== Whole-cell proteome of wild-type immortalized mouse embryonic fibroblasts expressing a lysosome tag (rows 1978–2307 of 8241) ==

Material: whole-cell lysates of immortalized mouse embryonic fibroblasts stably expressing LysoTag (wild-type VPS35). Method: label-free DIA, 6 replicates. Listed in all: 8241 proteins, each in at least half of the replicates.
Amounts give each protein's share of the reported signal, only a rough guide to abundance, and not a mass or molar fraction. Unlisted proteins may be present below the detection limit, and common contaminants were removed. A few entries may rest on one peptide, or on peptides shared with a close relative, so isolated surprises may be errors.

gene,protein_id,protein_name,share (ppm)
Ppp1r14b,Q62084,Protein phosphatase 1 regulatory subunit 14B,65
Ncoa5,Q91W39,Nuclear receptor coactivator 5,65
Zc3hav1,Q3UPF5,Zinc finger CCCH-type antiviral protein 1,64
Mxra8,Q9DBV4,Matrix remodeling-associated protein 8,64
Cpd,O89001,Carboxypeptidase D,64
Ahctf1,Q8CJF7,Protein ELYS,64
Ndufa1,O35683,NADH dehydrogenase [ubiquinone] 1 alpha subcomplex subunit 1,64
Ppp1r7,Q3UM45,Protein phosphatase 1 regulatory subunit 7,64
Grpel1,Q99LP6,"GrpE protein homolog 1, mitochondrial",64
Cd9,P40240,CD9 antigen,64
Pus7,Q91VU7,Pseudouridylate synthase 7 homolog,64
Abhd14b,Q8VCR7,Putative protein-lysine deacylase ABHD14B,64
Chmp2b,Q8BJF9,Charged multivesicular body protein 2b,64
Pym1,Q8CHP5,Partner of Y14 and mago,64
Sdc4,O35988,Syndecan-4,64
Pycr3,Q9DCC4,Pyrroline-5-carboxylate reductase 3,64
Msh2,P43247,DNA mismatch repair protein Msh2,64
Utp18,Q5SSI6,U3 small nucleolar RNA-associated protein 18 homolog,64
Nup107,Q8BH74,Nuclear pore complex protein Nup107,64
Vps13c,Q8BX70,Intermembrane lipid transfer protein VPS13C,64
Spart,Q8R1X6,Spartin,64
Pmpca,Q9DC61,Mitochondrial-processing peptidase subunit alpha,64
Flot2,Q60634,Flotillin-2,63
Pnpt1,Q8K1R3,"Polyribonucleotide nucleotidyltransferase 1, mitochondrial",63
Rprd1b,Q9CSU0,Regulation of nuclear pre-mRNA domain-containing protein 1B,63
Pla2g4a,P47713,Cytosolic phospholipase A2,63
Anp32e,P97822,Acidic leucine-rich nuclear phosphoprotein 32 family member E,63
Epb41l1,Q9Z2H5,Band 4.1-like protein 1,63
Prkaa1,Q5EG47,5'-AMP-activated protein kinase catalytic subunit alpha-1,63
Ik,Q9Z1M8,Protein Red,63
Gtf2h4,O70422,General transcription factor IIH subunit 4,63
Slc25a10,Q9QZD8,Mitochondrial dicarboxylate carrier,63
Xrcc5,P27641,X-ray repair cross-complementing protein 5,63
Atad3a,Q925I1,ATPase family AAA domain-containing protein 3A,63
Adam9,Q61072,Disintegrin and metalloproteinase domain-containing protein 9,63
Tnc,Q80YX1,Tenascin,63
Setd3,Q91WC0,Actin-histidine N-methyltransferase,63
Smtn,Q921U8,Smoothelin,63
Ociad1,Q9CRD0,OCIA domain-containing protein 1,63
Ppp1r11,Q8K1L5,E3 ubiquitin-protein ligase PPP1R11,62
Nip7,Q9CXK8,60S ribosome subunit biogenesis protein NIP7 homolog,62
Micos10,Q7TNS2,MICOS complex subunit Mic10,62
Ece1,Q4PZA2,Endothelin-converting enzyme 1,62
Kctd16/Kctd12,Q5DTY9,BTB/POZ domain-containing protein KCTD16,62
Hsd17b11,Q9EQ06,Estradiol 17-beta-dehydrogenase 11,62
Rbfox2,Q8BP71,RNA binding protein fox-1 homolog 2,62
Usp47,Q8BY87,Ubiquitin carboxyl-terminal hydrolase 47,62
Oxsr1,Q6P9R2,Serine/threonine-protein kinase OSR1,62
Ndufaf2,Q59J78,NADH dehydrogenase [ubiquinone] 1 alpha subcomplex assembly factor 2,62
Pum3,Q8BKS9,Pumilio homolog 3,62
Ndrg1,Q62433,Protein NDRG1,62
Mrpl58,Q8R035,Large ribosomal subunit protein mL62,62
Rae1,Q8C570,mRNA export factor,62
Tmem123,Q91Z22,Porimin,62
Ncapd2,Q8K2Z4,Condensin complex subunit 1,62
Nufip2,Q5F2E7,FMR1-interacting protein NUFIP2,62
Idi1,P58044,Isopentenyl-diphosphate Delta-isomerase 1,62
Txndc17,Q9CQM5,Thioredoxin domain-containing protein 17,62
Plod2,Q9R0B9,"Procollagen-lysine,2-oxoglutarate 5-dioxygenase 2",62
Ddt,O35215,D-dopachrome decarboxylase,62
Tjp1,P39447,Tight junction protein 1,62
Strn3,Q9ERG2,Striatin-3,62
Efemp2,Q9WVJ9,EGF-containing fibulin-like extracellular matrix protein 2,62
Auh,Q9JLZ3,"Methylglutaconyl-CoA hydratase, mitochondrial",61
Rbm22,Q8BHS3,Pre-mRNA-splicing factor RBM22,61
Poglut2,Q9JHP7,Protein O-glucosyltransferase 2,61
Fads1,Q920L1,Acyl-CoA (8-3)-desaturase,61
Aldh4a1,Q8CHT0,"Delta-1-pyrroline-5-carboxylate dehydrogenase, mitochondrial",61
Pofut2,Q8VHI3,GDP-fucose protein O-fucosyltransferase 2,61
Aldh6a1,Q9EQ20,"Methylmalonate-semialdehyde/malonate-semialdehyde dehydrogenase [acylating], mitochondrial",61
Dis3,Q9CSH3,Exosome complex exonuclease RRP44,61
Wdr82,Q8BFQ4,WD repeat-containing protein 82,61
Fundc2,Q9D6K8,FUN14 domain-containing protein 2,61
Iws1,Q8C1D8,Protein IWS1 homolog,61
Cbx1,P83917,Chromobox protein homolog 1,61
Luc7l3,Q5SUF2,Luc7-like protein 3,61
Nid1,P10493,Nidogen-1,61
Ermp1,Q3UVK0,Endoplasmic reticulum metallopeptidase 1,61
Sart3,Q9JLI8,"Spliceosome associated factor 3, U4/U6 recycling protein",61
Pla2g15,Q8VEB4,Lysosomal phospholipase A and acyltransferase,61
Scamp4,Q9JKV5,Secretory carrier-associated membrane protein 4,61
Gla,P51569,Alpha-galactosidase A,61
Ddx3y,Q62095,ATP-dependent RNA helicase DDX3Y,60
Nck1,Q99M51,SH2/SH3 adapter protein Nck1,60
Mix23,Q8R3Q6,Protein MIX23,60
Cpsf3,Q9QXK7,Cleavage and polyadenylation specificity factor subunit 3,60
F3,P20352,Tissue factor,60
Tmem106b,Q80X71,Transmembrane protein 106B,60
Rbm12,Q8R4X3,RNA-binding protein 12,60
Cstf3,Q99LI7,Cleavage stimulation factor subunit 3,60
Ctnnbl1,Q9CWL8,Beta-catenin-like protein 1,60
Ror2,Q9Z138,Tyrosine-protein kinase transmembrane receptor ROR2,60
Pmm2,Q9Z2M7,Phosphomannomutase 2,60
Plaur,P35456,Urokinase plasminogen activator surface receptor,60
Bcl7c,O08664,B-cell CLL/lymphoma 7 protein family member C,60
Npr3,P70180,Atrial natriuretic peptide receptor 3,60
Trim56,Q80VI1,E3 ubiquitin-protein ligase TRIM56,60
Rcn2,Q8BP92,Reticulocalbin-2,60
Pgm2,Q7TSV4,Phosphopentomutase,60
Ivd,Q9JHI5,"Isovaleryl-CoA dehydrogenase, mitochondrial",60
Lgals9,O08573,Galectin-9,60
Txlna,Q6PAM1,Alpha-taxilin,60
Gigyf2,Q6Y7W8,GRB10-interacting GYF protein 2,60
Wdr4,Q9EP82,tRNA (guanine-N(7)-)-methyltransferase non-catalytic subunit WDR4,60
Cdkn2a,Q64364,Tumor suppressor ARF,59
Fam98b,Q80VD1,Protein FAM98B,59
Sephs1,Q8BH69,"Selenide, water dikinase 1",59
Pex14,Q9R0A0,Peroxisomal membrane protein PEX14,59
Hspa13,Q8BM72,Heat shock 70 kDa protein 13,59
Sdhd,Q9CXV1,"Succinate dehydrogenase [ubiquinone] cytochrome b small subunit, mitochondrial",59
Exosc6,Q8BTW3,Exosome complex component MTR3,59
Nid2,O88322,Nidogen-2,59
Mrps28,Q9CY16,Small ribosomal subunit protein bS1m,59
Tor1aip2,Q8BYU6,Torsin-1A-interacting protein 2,59
Imp4,Q8VHZ7,U3 small nucleolar ribonucleoprotein protein IMP4,59
Plrg1,Q922V4,Pleiotropic regulator 1,59
Eci2,Q9WUR2,Enoyl-CoA delta isomerase 2,59
Czib,Q8BHG2,CXXC motif containing zinc binding protein,59
Nudt5,Q9JKX6,ADP-sugar pyrophosphatase,59
Tspan31/Tspan13,Q9CQ88,Tetraspanin-31,59
Pon3,Q62087,Serum paraoxonase/lactonase 3,59
Mgst3,Q9CPU4,"Glutathione S-transferase 3, mitochondrial",59
Dcps,Q9DAR7,m7GpppX diphosphatase,59
Copg2/Copg1,Q9QXK3,Coatomer subunit gamma-2,59
Tln2,Q71LX4,Talin-2,59
Cpsf7,Q8BTV2,Cleavage and polyadenylation specificity factor subunit 7,59
Adnp,Q9Z103,Activity-dependent neuroprotector homeobox protein,59
Skic8,Q9ERF3,Superkiller complex protein 8,59
Arhgef2,Q60875,Rho guanine nucleotide exchange factor 2,59
Rap2c,Q8BU31,Ras-related protein Rap-2c,59
Trappc3,O55013,Trafficking protein particle complex subunit 3,58
Elp1,Q7TT37,Elongator complex protein 1,58
Fabp4,P04117,"Fatty acid-binding protein, adipocyte",58
Washc5,Q8C2E7,WASH complex subunit 5,58
Ddias,Q6NZG4,DNA damage-induced apoptosis suppressor protein,58
Eea1,Q8BL66,Early endosome antigen 1,58
Ampd2,Q9DBT5,AMP deaminase 2,58
Rnpep,Q8VCT3,Aminopeptidase B,58
Grb10,Q60760,Growth factor receptor-bound protein 10,58
Pdlim2,Q8R1G6,PDZ and LIM domain protein 2,58
Ccdc124,Q9D8X2,Coiled-coil domain-containing protein 124,58
Tsg101,Q61187,Tumor susceptibility gene 101 protein,58
Gstm5,P48774,Glutathione S-transferase Mu 5,58
Stx4,P70452,Syntaxin-4,58
Gtf2f1,Q3THK3,General transcription factor IIF subunit 1,58
Scarb2,O35114,Lysosome membrane protein 2,58
Rab9a,Q9R0M6,Ras-related protein Rab-9A,58
Mrtfb,P59759,Myocardin-related transcription factor B,58
Eif1ax,Q8BMJ3,"Eukaryotic translation initiation factor 1A, X-chromosomal",58
Pdcd6,P12815,Programmed cell death protein 6,58
Mrps6,P58064,Small ribosomal subunit protein bS6m,58
Map3k20,Q9ESL4,Mitogen-activated protein kinase kinase kinase 20,58
Lamtor4,Q8CF66,Ragulator complex protein LAMTOR4,58
Lipa,Q9Z0M5,Lysosomal acid lipase/cholesteryl ester hydrolase,57
Fxr2,Q9WVR4,RNA-binding protein FXR2,57
Ppp2r5c,Q60996,Serine/threonine-protein phosphatase 2A 56 kDa regulatory subunit gamma isoform,57
Dtd2,Q8BHA3,D-aminoacyl-tRNA deacylase 2,57
Msantd2,Q6NZR2,Myb/SANT-like DNA-binding domain-containing protein 2,57
Lrrc8c,Q8R502,Volume-regulated anion channel subunit LRRC8C,57
Zc3h15,Q3TIV5,Zinc finger CCCH domain-containing protein 15,57
Igsf8,Q8R366,Immunoglobulin superfamily member 8,57
Obsl1,D3YYU8,Obscurin-like protein 1,57
Hdac2,P70288,Histone deacetylase 2,57
Ldlr,P35951,Low-density lipoprotein receptor,57
Snx27,Q3UHD6,Sorting nexin-27,57
Yif1b,Q9CX30,Protein YIF1B,57
Slc7a1,Q09143,High affinity cationic amino acid transporter 1,57
Nln,Q91YP2,"Neurolysin, mitochondrial",57
Tspan3,Q9QY33,Tetraspanin-3,57
Msmo1,Q9CRA4,Methylsterol monooxygenase 1,57
Bzw2/Bzw1,Q91VK1,eIF5-mimic protein 1,57
Axl,Q00993,Tyrosine-protein kinase receptor UFO,57
Ltbp2,O08999,Latent-transforming growth factor beta-binding protein 2,57
Slc30a7,Q9JKN1,Zinc transporter 7,57
Selenof,Q9ERR7,Selenoprotein F,57
Fzd7/Fzd2,Q61090,Frizzled-7,57
Csad,Q9DBE0,Cysteine sulfinic acid decarboxylase,57
Rnmt,Q9D0L8,mRNA cap guanine-N(7) methyltransferase,57
Mrpl45,Q9D0Q7,Large ribosomal subunit protein mL45,57
Rab34,Q64008,Ras-related protein Rab-34,56
Ptrh2,Q8R2Y8,"Peptidyl-tRNA hydrolase 2, mitochondrial",56
Rragc,Q99K70,Ras-related GTP-binding protein C,56
Rrp12,Q6P5B0,RRP12-like protein,56
Hgs,Q99LI8,Hepatocyte growth factor-regulated tyrosine kinase substrate,56
Pigs,Q6PD26,GPI-anchor transamidase component PIGS,56
Lims2/Lims1,Q91XD2,LIM and senescent cell antigen-like-containing domain protein 2,56
Iigp1,Q9QZ85,Interferon-inducible GTPase 1,56
Trir,Q9D735,Telomerase RNA component interacting RNase,56
Luzp1,Q8R4U7,Leucine zipper protein 1,56
Brip1,Q5SXJ3,Fanconi anemia group J protein homolog,56
Dnajc9,Q91WN1,DnaJ homolog subfamily C member 9,56
Dynll2,Q9D0M5,"Dynein light chain 2, cytoplasmic",56
Nudt19,P11930,Acyl-coenzyme A diphosphatase NUDT19,56
Gas2,P11862,Growth arrest-specific protein 2,56
Stoml3,Q6PE84,Stomatin-like protein 3,56
Dst,Q91ZU6,Dystonin,56
Lactb2,Q99KR3,Endoribonuclease LACTB2,56
Pi4ka,E9Q3L2,Phosphatidylinositol 4-kinase alpha,56
Ctbp2,P56546,C-terminal-binding protein 2,56
Vta1,Q9CR26,Vacuolar protein sorting-associated protein VTA1 homolog,56
Nup35,Q8R4R6,Nucleoporin NUP35,56
Poldip2,Q91VA6,Polymerase delta-interacting protein 2,55
Pno1,Q9CPS7,RNA-binding protein PNO1,55
Nup160,Q9Z0W3,Nuclear pore complex protein Nup160,55
Tor1b,Q9ER41,Torsin-1B,55
Aqr,Q8CFQ3,RNA helicase aquarius,55
Pwp2,Q8BU03,Periodic tryptophan protein 2 homolog,55
Nenf,Q9CQ45,Neudesin,55
Gemin5,Q8BX17,Gem-associated protein 5,55
Nup54,Q8BTS4,Nuclear pore complex protein Nup54,55
Yipf4,Q8C407,Protein YIPF4,55
Sumf1,Q8R0F3,Formylglycine-generating enzyme,55
Nab2,Q61127,NGFI-A-binding protein 2,55
Ppt1,O88531,Palmitoyl-protein thioesterase 1,55
Clns1a,Q61189,Methylosome subunit pICln,55
Map1a,Q9QYR6,Microtubule-associated protein 1A,55
Luc7l,Q9CYI4,Putative RNA-binding protein Luc7-like 1,55
Tap1,P21958,Antigen peptide transporter 1,55
Tax1bp1,Q3UKC1,Tax1-binding protein 1 homolog,55
Lemd2,Q6DVA0,LEM domain-containing protein 2,55
Ebp,P70245,"3-beta-hydroxysteroid-Delta(8),Delta(7)-isomerase",55
Wdr77,Q99J09,Methylosome protein WDR77,55
Ap1g1,P22892,AP-1 complex subunit gamma-1,55
Trmt112,Q9DCG9,Multifunctional methyltransferase subunit TRM112-like protein,54
Acp2,P24638,Lysosomal acid phosphatase,54
Rab32,Q9CZE3,Ras-related protein Rab-32,54
Gabarapl1/Gabarap,Q8R3R8,Gamma-aminobutyric acid receptor-associated protein-like 1,54
Ctr9,Q62018,RNA polymerase-associated protein CTR9 homolog,54
Heatr3,Q8BQM4,HEAT repeat-containing protein 3,54
Papss1,Q60967,Bifunctional 3'-phosphoadenosine 5'-phosphosulfate synthase 1,54
Yme1l1,O88967,ATP-dependent zinc metalloprotease YME1L1,54
Pds5a,Q6A026,Sister chromatid cohesion protein PDS5 homolog A,54
Polr2c,P97760,DNA-directed RNA polymerase II subunit RPB3,54
Ptpa,P58389,Serine/threonine-protein phosphatase 2A activator,54
Grsf1,Q8C5Q4,G-rich sequence factor 1,54
Slc6a6,O35316,Sodium- and chloride-dependent taurine transporter,54
Tial1,P70318,Nucleolysin TIAR,54
Pcbp4,P57724,Poly(rC)-binding protein 4,54
Dglucy,Q8BH86,"D-glutamate cyclase, mitochondrial",54
Rabgef1,Q9JM13,Rab5 GDP/GTP exchange factor,54
Kdsr,Q6GV12,3-ketodihydrosphingosine reductase,54
Fkbp8,O35465,Peptidyl-prolyl cis-trans isomerase FKBP8,54
Akr1b8,P45377,Aldose reductase-related protein 2,54
Lyrm4,Q8K215,LYR motif-containing protein 4,54
Nxf1,Q99JX7,Nuclear RNA export factor 1,54
Atxn10,P28658,Ataxin-10,54
Polr3b,P59470,DNA-directed RNA polymerase III subunit RPC2,54
Tpd52,Q62393,Tumor protein D52,54
Ppme1,Q8BVQ5,Protein phosphatase methylesterase 1,54
Timm23,Q9WTQ8,Mitochondrial import inner membrane translocase subunit Tim23,54
Scrib,Q80U72,Protein scribble homolog,54
Itpr3,P70227,"Inositol 1,4,5-trisphosphate-gated calcium channel ITPR3",54
Tmem19,Q91W52,Transmembrane protein 19,54
Mrpl9,Q99N94,Large ribosomal subunit protein bL9m,54
Me1,P06801,NADP-dependent malic enzyme,54
Nup88,Q8CEC0,Nuclear pore complex protein Nup88,54
Pdgfrb,P05622,Platelet-derived growth factor receptor beta,53
Cdk11b,P24788,Cyclin-dependent kinase 11B,53
Exosc9,Q9JHI7,Exosome complex component RRP45,53
Uba3,Q8C878,NEDD8-activating enzyme E1 catalytic subunit,53
Pdcd5,P56812,Programmed cell death protein 5,53
Smpdl3b,P58242,Acid sphingomyelinase-like phosphodiesterase 3b,53
Ghitm,Q91VC9,Growth hormone-inducible transmembrane protein,53
Zdhhc20,Q5Y5T1,Palmitoyltransferase ZDHHC20,53
Mrps18b,Q99N84,Small ribosomal subunit protein mS40,53
Usp7,Q6A4J8,Ubiquitin carboxyl-terminal hydrolase 7,53
Skp1,Q9WTX5,S-phase kinase-associated protein 1,53
Elp2,Q91WG4,Elongator complex protein 2,53
Igf1r,Q60751,Insulin-like growth factor 1 receptor,53
Cnot2,Q8C5L3,CCR4-NOT transcription complex subunit 2,53
Ppp1r12b/Ppp1r12a,Q8BG95,Protein phosphatase 1 regulatory subunit 12B,53
Epg5,Q80TA9,Ectopic P granules protein 5 homolog,53
Stx18,Q8VDS8,Syntaxin-18,53
Adprh,P54923,ADP-ribosylhydrolase ARH1,53
Tanc1,Q0VGY8,Protein TANC1,53
Hat1,Q8BY71,Histone acetyltransferase type B catalytic subunit,53
Usp4/Usp15,P35123,Ubiquitin carboxyl-terminal hydrolase 4,53
Rrp7a,Q9D1C9,Ribosomal RNA-processing protein 7 homolog A,53
Tap2,P36371,Antigen peptide transporter 2,53
Slc39a7,Q31125,Zinc transporter SLC39A7,52
Sccpdh,Q8R127,Saccharopine dehydrogenase-like oxidoreductase,52
Ube2r2/Cdc34,Q6ZWZ2,Ubiquitin-conjugating enzyme E2 R2,52
Hpcal1,P62748,Hippocalcin-like protein 1,52
Pitpnb,P53811,Phosphatidylinositol transfer protein beta isoform,52
Kdm1a,Q6ZQ88,Lysine-specific histone demethylase 1A,52
Syne3,Q4FZC9,Nesprin-3,52
Npc1,O35604,NPC intracellular cholesterol transporter 1,52
Tapt1,Q4VBD2,Transmembrane anterior posterior transformation protein 1,52
Gyg1,Q9R062,Glycogenin-1,52
Fbxo6,Q9QZN4,F-box only protein 6,52
Sh3glb2/Sh3glb1,Q8R3V5,Endophilin-B2,52
Nub1,P54729,NEDD8 ultimate buster 1,52
Ankrd17,Q99NH0,Ankyrin repeat domain-containing protein 17,52
Mcam,Q8R2Y2,Cell surface glycoprotein MUC18,52
Tamm41,Q3TUH1,"Phosphatidate cytidylyltransferase, mitochondrial",52
Mia3,Q8BI84,Transport and Golgi organization protein 1 homolog,52
Exosc2,Q8VBV3,Exosome complex component RRP4,52
Mical2,Q8BML1,[F-actin]-monooxygenase MICAL2,52
Rrp1,P56183,Ribosomal RNA processing protein 1 homolog A,52
Commd2,Q8BXC6,COMM domain-containing protein 2,51
Rpp30,O88796,Ribonuclease P protein subunit p30,51
Tmem30a,Q8VEK0,Cell cycle control protein 50A,51
Pcca,Q91ZA3,"Propionyl-CoA carboxylase alpha chain, mitochondrial",51
Bles03,Q8VD62,UPF0696 protein C11orf68 homolog,51
Chst7,Q9EP78,Carbohydrate sulfotransferase 7,51
Xpo4,Q9ESJ0,Exportin-4,51
Mrps23,Q8VE22,Small ribosomal subunit protein mS23,51
Chordc1,Q9D1P4,Cysteine and histidine-rich domain-containing protein 1,51
Bud31,Q6PGH1,Protein BUD31 homolog,51
Mfap1a/Mfap1b,C0HKD8,Microfibrillar-associated protein 1A,51
Naa11/Naa10,Q3UX61,N-alpha-acetyltransferase 11,51
Pam16,Q9CQV1,Mitochondrial import inner membrane translocase subunit TIM16,51
Ldah,Q8BVA5,Lipid droplet-associated hydrolase,51
Cd47,Q61735,Leukocyte surface antigen CD47,51
Polr1c,P52432,DNA-directed RNA polymerases I and III subunit RPAC1,51
Arhgdib,Q61599,Rho GDP-dissociation inhibitor 2,51
Ubl4a,P21126,Ubiquitin-like protein 4A,51
Cul7,Q8VE73,Cullin-7,51
Exosc8,Q9D753,Exosome complex component RRP43,51
Cbfb,Q08024,Core-binding factor subunit beta,51
Kifc1,Q9QWT9,Kinesin-like protein KIFC1,51
Rpf2,Q9JJ80,Ribosome production factor 2 homolog,51
Cstf1,Q99LC2,Cleavage stimulation factor subunit 1,51
Nup43,P59235,Nucleoporin Nup43,51
Atl2,Q6PA06,Atlastin-2,51
Ppt2,O35448,Lysosomal thioesterase PPT2,51
Cul5,Q9D5V5,Cullin-5,51
Pola2,P33611,DNA polymerase alpha subunit B,50
Hectd1,Q69ZR2,E3 ubiquitin-protein ligase HECTD1,50
Ints9,Q8K114,Integrator complex subunit 9,50